Arabidopsis thaliana Col-0 seedlings inoculated with Actinacidiphila bryophytorum versus mock inoculation

Wild-type Arabidopsis thaliana Col-0 seeds were inoculated with Actinacidiphila bryophytorum DSM 42138 or mock-inoculated, and whole seedlings were analysed after 24 days of growth in vitro. The bacterium colonizes wild-type plants without altering their growth.

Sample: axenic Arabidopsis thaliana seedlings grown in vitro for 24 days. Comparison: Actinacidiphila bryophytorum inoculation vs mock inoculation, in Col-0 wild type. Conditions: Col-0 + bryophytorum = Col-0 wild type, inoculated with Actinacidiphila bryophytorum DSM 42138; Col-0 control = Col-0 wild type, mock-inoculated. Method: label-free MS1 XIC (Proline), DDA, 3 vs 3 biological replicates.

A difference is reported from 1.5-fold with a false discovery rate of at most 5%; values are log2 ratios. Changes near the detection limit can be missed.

Of 2350 proteins compared, none was higher and 1 lower in “Col-0 + bryophytorum” than in “Col-0 control”.

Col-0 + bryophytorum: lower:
gene	description	log2_fold_change
PPD6	PsbP domain-containing protein 6, chloroplastic	-1.0

One protein passes the test: PsbP domain-containing protein 6, a thylakoid lumen protein, which falls about two-fold.